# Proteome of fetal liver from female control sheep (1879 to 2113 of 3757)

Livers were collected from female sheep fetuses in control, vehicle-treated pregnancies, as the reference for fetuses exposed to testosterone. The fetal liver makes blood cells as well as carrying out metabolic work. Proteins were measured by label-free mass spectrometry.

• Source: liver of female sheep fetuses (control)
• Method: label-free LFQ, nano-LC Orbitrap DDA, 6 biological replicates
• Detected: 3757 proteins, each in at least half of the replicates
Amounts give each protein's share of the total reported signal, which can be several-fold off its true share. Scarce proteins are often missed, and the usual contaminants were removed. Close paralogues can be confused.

| Symbol | Protein name | Organism | Amount (ppm) | Found in |
| --- | --- | --- | --- | --- |
| KIF1B | Kinesin family member 1B | Equus caballus | 24 | 6/6 |
| IPO5 | Uncharacterized protein | Sus scrofa | 24 | 5/6 |
| LYN | Tyrosine-protein kinase | Bos taurus | 24 | 6/6 |
| PLCD1 | 1-phosphatidylinositol 4,5-bisphosphate phosphodiesterase delta-1 | Bos taurus | 24 | 6/6 |
| TN-X | Tenascin-X | Bos taurus | 24 | 6/6 |
| NAA15 | N(alpha)-acetyltransferase 15, NatA auxiliary subunit | Bos taurus | 24 | 6/6 |
| AGFG1 | Arf-GAP domain and FG repeat-containing protein 1 | Bos taurus | 24 | 6/6 |
| DNAJC11 | DnaJ homolog subfamily C member 11 | Bos taurus | 24 | 6/6 |
| ACSM5 | Acyl-CoA synthetase medium chain family member 5 | Ovis aries | 24 | 6/6 |
| PDLIM2 | PDZ and LIM domain protein 2 | Bos taurus | 24 | 6/6 |
| MYBBP1A | MYB binding protein 1a | Bos taurus | 24 | 6/6 |
| UCHL3 | Ubiquitin carboxyl-terminal hydrolase isozyme L3 | Bos taurus | 24 | 6/6 |
| RER1 | Protein RER1 | Bos taurus | 24 | 6/6 |
| ACADM | Medium-chain specific acyl-CoA dehydrogenase, mitochondrial | Sus scrofa | 24 | 6/6 |
| HK1 | Hexokinase 1 | Ovis aries | 24 | 6/6 |
| HSPG2 | Heparan sulfate proteoglycan 2 | Ovis aries | 24 | 6/6 |
| LOC283398 | Succinate-CoA ligase subunit beta | Bos taurus | 24 | 6/6 |
| MAPK14 | Mitogen-activated protein kinase | Equus caballus | 24 | 6/6 |
| ACAD9 | Uncharacterized protein | Bos taurus | 24 | 6/6 |
| SNRPG | Small nuclear ribonucleoprotein G | Bos taurus | 24 | 6/6 |
| NDUFS4 | NADH:ubiquinone oxidoreductase subunit S4 | Ovis aries | 24 | 6/6 |
| PPP5C | Serine/threonine-protein phosphatase | Bos taurus | 24 | 6/6 |
| PPP2R2A | Serine/threonine-protein phosphatase 2A 55 kDa regulatory subunit B alpha isoform | Sus scrofa | 24 | 6/6 |
| EFL1 | Elongation factor like GTPase 1 | Ovis aries | 24 | 4/6 |
| KDELR3 | ER lumen protein-retaining receptor | Bos taurus | 24 | 5/6 |
| NIT1 | Nitrilase 1 | Ovis aries | 24 | 6/6 |
| SMU1 | WD40 repeat-containing protein SMU1 | Bos taurus | 24 | 6/6 |
| SLC3A2 | Solute carrier family 3 member 2 | Ovis aries | 24 | 6/6 |
| HEXB | Beta-hexosaminidase | Bos taurus | 24 | 6/6 |
| DCPS | Decapping enzyme, scavenger | Ovis aries | 24 | 6/6 |
| W5PFF9 | Uncharacterized protein | Ovis aries | 24 | 6/6 |
| UFL1 | UFM1 specific ligase 1 | Equus caballus | 24 | 6/6 |
| B3VSB6 | Proteasome subunit beta type | Ovis aries | 23 | 6/6 |
| ADI1 | Acireductone dioxygenase | Bos taurus | 23 | 6/6 |
| RCN2 | Reticulocalbin 2 | Bos taurus | 23 | 5/6 |
| ERLEC1 | Endoplasmic reticulum lectin 1 | Equus caballus | 23 | 6/6 |
| SRP9 | Signal recognition particle 9 kDa protein | Sus scrofa | 23 | 6/6 |
| APOL | MICOS complex subunit MIC27 | Bos taurus | 23 | 6/6 |
| ISYNA1 | Inositol-3-phosphate synthase 1 | Ovis aries | 23 | 6/6 |
| SAMM50 | Sorting and assembly machinery component 50 homolog | Bos taurus | 23 | 6/6 |
| AP3D1 | AP-3 complex subunit delta-1 | Bos taurus | 23 | 6/6 |
| SPCS2 | Signal peptidase complex subunit 2-like protein | Equus caballus | 23 | 6/6 |
| NOL6 | Nucleolar protein 6 | Bos taurus | 23 | 6/6 |
| Q9XSM2 | Tryptase-2 | Ovis aries | 23 | 4/6 |
| HNRNPUL1 | HNRNPUL1 protein | Bos taurus | 23 | 6/6 |
| IVD | Isovaleryl Coenzyme A dehydrogenase | Sus scrofa | 23 | 4/6 |
| ELANE | Elastase, neutrophil expressed | Ovis aries | 23 | 6/6 |
| VBP1 | Prefoldin subunit 3 | Bos taurus | 23 | 6/6 |
| DYNC1LI1 | Dynein cytoplasmic 1 light intermediate chain 1 | Bos taurus | 23 | 6/6 |
| STAT2 | Signal transducer and activator of transcription | Ovis aries | 23 | 6/6 |
| IQGAP2 | IQ motif containing GTPase activating protein 2 | Bos taurus | 23 | 5/6 |
| SMARCC2 | SWI/SNF related, matrix associated, actin dependent regulator of chromatin subfamily c member 2 | Ovis aries | 23 | 6/6 |
| HPX | Hemopexin | Sus scrofa | 23 | 5/6 |
| ALB | Albumin | Bos taurus | 23 | 6/6 |
| PRPS1 | Ribose-phosphate pyrophosphokinase 1 | Bos taurus | 23 | 6/6 |
| TYMS | Thymidylate synthetase | Ovis aries | 23 | 6/6 |
| DRG2 | Developmentally-regulated GTP-binding protein 2 | Bos taurus | 23 | 6/6 |
| POLDIP3 | DNA polymerase delta interacting protein 3 | Bos taurus | 23 | 5/6 |
| APOH | Apolipoprotein H | Ovis aries | 23 | 6/6 |
| STT3B | STT3B protein | Bos taurus | 23 | 6/6 |
| YWHAH | 14-3-3 protein eta | Bos taurus | 23 | 6/6 |
| SGTA | Small glutamine-rich tetratricopeptide repeat-containing protein alpha | Bos taurus | 22 | 6/6 |
| ASPSCR1 | ASPSCR1, UBX domain containing tether for SLC2A4 | Ovis aries | 22 | 6/6 |
| FNDC3A | Fibronectin type III domain containing 3A | Bos taurus | 22 | 6/6 |
| AFMID | Kynurenine formamidase | Ovis aries | 22 | 6/6 |
| PA2G4 | Proliferation-associated 2G4, 38kDa | Bos taurus | 22 | 5/6 |
| ACOX1 | Acyl-coenzyme A oxidase | Ovis aries | 22 | 6/6 |
| PDLIM3 | PDZ and LIM domain 3 | Ovis aries | 22 | 6/6 |
| DNMT1 | DNA (cytosine-5)-methyltransferase | Ovis aries | 22 | 6/6 |
| CAPN5 | Calpain 5 | Sus scrofa | 22 | 6/6 |
| CRHBP | Corticotropin-releasing factor-binding protein | Sus scrofa | 22 | 4/6 |
| NDUFB4 | NADH:ubiquinone oxidoreductase subunit B4 | Ovis aries | 22 | 6/6 |
| ASNS | Asparagine synthetase (glutamine-hydrolyzing) | Equus caballus | 22 | 5/6 |
| CLMN | Calmin | Ovis aries | 22 | 6/6 |
| TAGLN3 | Transgelin | Ovis aries | 22 | 6/6 |
| KARS | Lysine--tRNA ligase | Ovis aries | 22 | 6/6 |
| ZYX | Zyxin | Ovis aries | 22 | 6/6 |
| NUP98 | Nucleoporin 98 | Ovis aries | 22 | 6/6 |
| TM9SF2 | Transmembrane 9 superfamily member | Bos taurus | 22 | 6/6 |
| A5JV04 | Stabilin-1 interacting chitinase-like protein | Ovis aries | 22 | 6/6 |
| AP-B | Aminopeptidase B | Bos taurus | 22 | 6/6 |
| DSTN | Destrin | Bos taurus | 22 | 6/6 |
| TMEM43 | Transmembrane protein 43 | Ovis aries | 22 | 6/6 |
| COL6A6 | Collagen type VI alpha 6 chain | Ovis aries | 22 | 6/6 |
| NUP153 | Nucleoporin 153 | Ovis aries | 22 | 6/6 |
| SLCO1B3 | Solute carrier organic anion transporter family member | Ovis aries | 22 | 6/6 |
| HSD17B12 | Hydroxysteroid 17-beta dehydrogenase 12 | Ovis aries | 22 | 6/6 |
| CYP20A1 | Uncharacterized protein | Sus scrofa | 22 | 6/6 |
| TAP2 | Uncharacterized protein | Ovis aries | 22 | 4/6 |
| DNAJA3 | DnaJ heat shock protein family (Hsp40) member A3 | Bos taurus | 22 | 6/6 |
| KPNA6 | Importin subunit alpha | Equus caballus | 22 | 6/6 |
| W5PR65 | Uncharacterized protein | Ovis aries | 22 | 4/6 |
| EIF1AX | X-linked eukaryotic translation initiation factor 1A | Bos taurus | 22 | 6/6 |
| PPP1R7 | Protein phosphatase 1 regulatory subunit 7 | Ovis aries | 22 | 6/6 |
| ELP2 | Elongator acetyltransferase complex subunit 2 | Bos taurus | 22 | 6/6 |
| SULT2A1 | Sulfotransferase | Ovis aries | 22 | 6/6 |
| CPSF6 | Cleavage and polyadenylation specificity factor subunit 6 | Bos taurus | 22 | 6/6 |
| LOC101106720 | Uncharacterized protein | Ovis aries | 22 | 6/6 |
| NSDHL | NAD(P) dependent steroid dehydrogenase-like | Ovis aries | 22 | 6/6 |
| MGST2 | Microsomal glutathione S-transferase 2 | Bos taurus | 21 | 6/6 |
| NCLN | Nicalin | Bos taurus | 21 | 6/6 |
| PRPSAP1 | Phosphoribosyl pyrophosphate synthetase associated protein 1 | Sus scrofa | 21 | 6/6 |
| VTA1 | Vacuolar protein sorting-associated protein VTA1 homolog | Bos taurus | 21 | 6/6 |
| PLEC | Plectin | Ovis aries | 21 | 6/6 |
| LOC101114586 | Uncharacterized protein | Ovis aries | 21 | 6/6 |
| PPP4R3A | Protein phosphatase 4 regulatory subunit 3A | Equus caballus | 21 | 6/6 |
| LNPEP | Uncharacterized protein | Sus scrofa | 21 | 6/6 |
| TRA2B | Transformer-2 protein homolog beta | Bos taurus | 21 | 6/6 |
| PPP6C | Serine/threonine-protein phosphatase | Bos taurus | 21 | 6/6 |
| HSPA4 | Heat shock protein family A (Hsp70) member 4 | Sus scrofa | 21 | 4/6 |
| TUBB6 | Tubulin beta-6 chain | Bos taurus | 21 | 6/6 |
| AP1S1 | AP-1 complex subunit sigma-1A | Bos taurus | 21 | 6/6 |
| TNPO2 | Transportin 2 | Equus caballus | 21 | 6/6 |
| COG7 | Conserved oligomeric Golgi complex subunit 7 | Bos taurus | 21 | 6/6 |
| LYAR | Ly1 antibody reactive | Ovis aries | 21 | 6/6 |
| MAP4K1 | Mitogen-activated protein kinase kinase kinase kinase | Sus scrofa | 21 | 6/6 |
| SIGMAR1 | Sigma non-opioid intracellular receptor 1 | Bos taurus | 21 | 6/6 |
| RPTOR | Regulatory associated protein of MTOR complex 1 | Ovis aries | 21 | 6/6 |
| MTSS1 | MTSS1, I-BAR domain containing | Bos taurus | 21 | 6/6 |
| FUT4 | Alpha-(1,3)-fucosyltransferase 4 | Bos taurus | 21 | 6/6 |
| COPG1 | Coatomer subunit gamma | Ovis aries | 21 | 6/6 |
| ATL2 | Atlastin GTPase 2 | Ovis aries | 21 | 6/6 |
| PRKAR1A | cAMP-dependent protein kinase type I-alpha regulatory subunit | Bos taurus | 21 | 6/6 |
| HAL | Histidine ammonia-lyase | Bos taurus | 21 | 4/6 |
| UBE4B | UBE4B protein | Bos taurus | 21 | 6/6 |
| PLD3 | 5'-3' exonuclease PLD3 | Bos taurus | 21 | 6/6 |
| KRAS | KRAS proto-oncogene, GTPase | Sus scrofa | 21 | 6/6 |
| LSM4 | U6 snRNA-associated Sm-like protein LSm4 | Bos taurus | 21 | 5/6 |
| EIF2B2 | Translation initiation factor eIF2B subunit beta | Bos taurus | 21 | 6/6 |
| DDX18 | RNA helicase | Bos taurus | 21 | 6/6 |
| W5P3E7 | Uncharacterized protein | Ovis aries | 21 | 6/6 |
| ARFGAP2 | ADP ribosylation factor GTPase activating protein 2 | Ovis aries | 21 | 5/6 |
| FLII | FLII, actin remodeling protein | Bos taurus | 21 | 6/6 |
| EIF4B | Eukaryotic translation initiation factor 4B | Bos taurus | 21 | 6/6 |
| KIF13B | Kinesin family member 13B | Ovis aries | 21 | 6/6 |
| FMO1 | Flavin-containing monooxygenase | Ovis aries | 21 | 5/6 |
| W5P8F9 | Uncharacterized protein | Ovis aries | 21 | 4/6 |
| DDX19A | ATP-dependent RNA helicase DDX19A | Bos taurus | 21 | 6/6 |
| PSMD9 | 26S proteasome non-ATPase regulatory subunit 9 | Bos taurus | 21 | 6/6 |
| PLS1 | Plastin 1 | Equus caballus | 21 | 6/6 |
| METAP2 | Methionine aminopeptidase 2 | Bos taurus | 21 | 6/6 |
| ACSF3 | Malonate--CoA ligase ACSF3, mitochondrial | Bos taurus | 21 | 5/6 |
| SPRYD4 | SPRY domain containing 4 | Bos taurus | 20 | 6/6 |
| QKI | KH domain-containing RNA-binding protein QKI | Bos taurus | 20 | 6/6 |
| CASP3 | Caspase 3 | Capra hircus | 20 | 6/6 |
| EMILIN1 | Elastin microfibril interfacer 1 | Ovis aries | 20 | 6/6 |
| SEC61A1/SEC61A2 | Protein transport protein Sec61 subunit alpha isoform 1 | Bos taurus | 20 | 6/6 |
| PDCD4 | Programmed cell death 4 | Sus scrofa | 20 | 6/6 |
| GCLC | Glutamate-cysteine ligase catalytic subunit | Bos taurus | 20 | 6/6 |
| CARM1 | Coactivator associated arginine methyltransferase 1 | Sus scrofa | 20 | 6/6 |
| ABCA10 | ATP binding cassette subfamily A member 10 | Ovis aries | 20 | 4/6 |
| IDH3A | Isocitrate dehydrogenase [NAD] subunit alpha, mitochondrial | Bos taurus | 20 | 6/6 |
| SLC16A1 | Solute carrier family 16 member 1 | Ovis aries | 20 | 6/6 |
| CKAP4 | Cytoskeleton associated protein 4 | Equus caballus | 20 | 6/6 |
| CENPV | Centromere protein V | Ovis aries | 20 | 6/6 |
| UTRN | Utrophin | Equus caballus | 20 | 6/6 |
| AP2A2 | AP-2 complex subunit alpha | Ovis aries | 20 | 6/6 |
| CTNNA2 | CTNNA2 protein | Bos taurus | 20 | 5/6 |
| USP4 | Ubiquitin carboxyl-terminal hydrolase 4 | Bos taurus | 20 | 6/6 |
| VWF | von Willebrand factor | Ovis aries | 20 | 6/6 |
| MPC1 | Mitochondrial pyruvate carrier 1 | Bos taurus | 20 | 6/6 |
| VTN | Vitronectin | Ovis aries | 20 | 6/6 |
| PC | Pyruvate carboxylase | Capra hircus | 20 | 5/6 |
| C5 | Complement C5 | Ovis aries | 20 | 6/6 |
| LETM1 | Leucine zipper and EF-hand containing transmembrane protein 1 | Ovis aries | 20 | 6/6 |
| CUTA | CutA divalent cation tolerance homolog | Bos taurus | 20 | 6/6 |
| USP15 | Ubiquitin carboxyl-terminal hydrolase 15 | Bos taurus | 20 | 6/6 |
| EHHADH | Enoyl-CoA hydratase and 3-hydroxyacyl CoA dehydrogenase | Sus scrofa | 20 | 6/6 |
| NEDD8 | Ubiquitin-like protein NEDD8 | Bos taurus | 20 | 6/6 |
| LOC101113636 | Uncharacterized protein | Ovis aries | 20 | 6/6 |
| PDAP1 | PDGFA associated protein 1 | Bos taurus | 20 | 6/6 |
| NQO2 | N-ribosyldihydronicotinamide:quinone reductase 2 | Bos taurus | 20 | 6/6 |
| PPM1G | Protein phosphatase 1G | Bos taurus | 20 | 6/6 |
| LOC101107831 | Glutathione S-transferase | Capra hircus | 20 | 6/6 |
| COMMD9 | COMM domain-containing protein 9 | Bos taurus | 20 | 6/6 |
| MTHFD1 | MTHFD1 protein | Bos taurus | 20 | 3/6 |
| NIPSNAP3A | Nipsnap homolog 3A | Ovis aries | 20 | 6/6 |
| ACIN1 | Apoptotic chromatin condensation inducer 1 | Ovis aries | 20 | 6/6 |
| SNX3 | Sorting nexin-3 | Bos taurus | 20 | 6/6 |
| MAP2K3 | Mitogen-activated protein kinase kinase 3 | Bos taurus | 20 | 6/6 |
| ARHGAP35 | Rho GTPase-activating protein 35 | Sus scrofa | 20 | 6/6 |
| SF3B2 | Splicing factor 3b subunit 2 | Bos taurus | 20 | 5/6 |
| ATPAF2 | ATP synthase mitochondrial F1 complex assembly factor 2 | Equus caballus | 20 | 6/6 |
| TM9SF4 | Transmembrane 9 superfamily member 4 | Bos taurus | 19 | 6/6 |
| ATG3 | Ubiquitin-like-conjugating enzyme ATG3 | Bos taurus | 19 | 5/6 |
| PSIP1 | PC4 and SFRS1-interacting protein | Bos taurus | 19 | 6/6 |
| FYCO1 | FYVE and coiled-coil domain containing 1 | Ovis aries | 19 | 6/6 |
| AP2S1 | AP-2 complex subunit sigma | Bos taurus | 19 | 6/6 |
| TJP2 | Uncharacterized protein | Bos taurus | 19 | 6/6 |
| SLC34A3 | Solute carrier family 34 member 3 | Bos taurus | 19 | 6/6 |
| RAB10 | RAB10, member RAS oncogene family | Bos taurus | 19 | 6/6 |
| KCTD12 | Potassium channel tetramerization domain containing 12 | Bos taurus | 19 | 6/6 |
| FRMPD3 | FERM and PDZ domain containing 3 | Sus scrofa | 19 | 6/6 |
| EIF2A | Eukaryotic translation initiation factor 2A | Bos taurus | 19 | 6/6 |
| CUL3 | Cullin 3 | Equus caballus | 19 | 6/6 |
| FAM98A | Family with sequence similarity 98 member A | Equus caballus | 19 | 6/6 |
| DNAJC13 | DnaJ heat shock protein family (Hsp40) member C13 | Ovis aries | 19 | 6/6 |
| ELP2 | Elongator acetyltransferase complex subunit 2 | Ovis aries | 19 | 6/6 |
| ACAA2 | 3-ketoacyl-CoA thiolase, mitochondrial | Bos taurus | 19 | 4/6 |
| TXNRD2 | Thioredoxin reductase 2, mitochondrial | Bos taurus | 19 | 6/6 |
| GPC3 | Glypican 3 | Equus caballus | 19 | 6/6 |
| CUL2 | Cullin 2 | Sus scrofa | 19 | 6/6 |
| MOB1B | MOB kinase activator 1B | Equus caballus | 19 | 6/6 |
| E9K9T6 | Fatty acid synthase | Ovis aries | 19 | 6/6 |
| CLUH | Clustered mitochondria protein homolog | Ovis aries | 19 | 4/6 |
| DDI2 | DNA damage inducible 1 homolog 2 | Ovis aries | 19 | 6/6 |
| GPATCH8 | G-patch domain containing 8 | Ovis aries | 19 | 6/6 |
| Bac7.5 | 7.5 kDa bactinecin | Ovis aries | 19 | 6/6 |
| MX1 | Interferon-induced GTP-binding protein Mx1 | Ovis aries | 19 | 6/6 |
| PRELP | Proline and arginine rich end leucine rich repeat protein | Ovis aries | 19 | 5/6 |
| PRKAR2B | Protein kinase cAMP-dependent type II regulatory subunit beta | Sus scrofa | 19 | 6/6 |
| RTL5 | Retrotransposon Gag like 5 | Bos taurus | 19 | 6/6 |
| NMRK1 | Nicotinamide riboside kinase 1 | Ovis aries | 19 | 5/6 |
| DES | Desmin | Bos taurus | 19 | 6/6 |
| SUPT5H | Transcription elongation factor SPT5 | Sus scrofa | 19 | 6/6 |
| LIMA1 | LIM domain and actin binding 1 | Ovis aries | 19 | 6/6 |
| W5NUP4 | Amine oxidase | Ovis aries | 19 | 5/6 |
| EMC1 | ER membrane protein complex subunit 1 | Ovis aries | 19 | 6/6 |
| FGGY | FGGY carbohydrate kinase domain containing | Bos taurus | 19 | 5/6 |
| AP2A1 | AP-2 complex subunit alpha | Bos taurus | 19 | 6/6 |
| MCM5 | DNA replication licensing factor MCM5 | Bos taurus | 19 | 6/6 |
| UPP2 | Uridine phosphorylase | Bos taurus | 19 | 6/6 |
| FLNC | Filamin C | Bos taurus | 19 | 6/6 |
| UQCR10 | Ubiquinol-cytochrome c reductase complex | Sus scrofa | 19 | 4/6 |
| GOLIM4 | Golgi integral membrane protein 4 | Ovis aries | 19 | 6/6 |
| ILF3 | Interleukin enhancer binding factor 3 | Sus scrofa | 19 | 6/6 |
| G3BP2 | G3BP stress granule assembly factor 2 | Ovis aries | 18 | 6/6 |
| NDUFV3 | NADH:ubiquinone oxidoreductase subunit V3 | Bos taurus | 18 | 6/6 |
| SMARCA5 | SWI/SNF related, matrix associated, actin dependent regulator of chromatin, subfamily a, member 5 | Equus caballus | 18 | 6/6 |
| SQRDL | Uncharacterized protein | Ovis aries | 18 | 6/6 |
| MCM7 | DNA replication licensing factor MCM7 | Bos taurus | 18 | 6/6 |
| UGT1A1 | UDP-glucuronosyltransferase | Ovis aries | 18 | 6/6 |
| HSD17B14 | Hydroxysteroid 17-beta dehydrogenase 14 | Ovis aries | 18 | 5/6 |
| SRI | Sorcin | Equus caballus | 18 | 6/6 |
| SARNP | SAP domain containing ribonucleoprotein | Sus scrofa | 18 | 6/6 |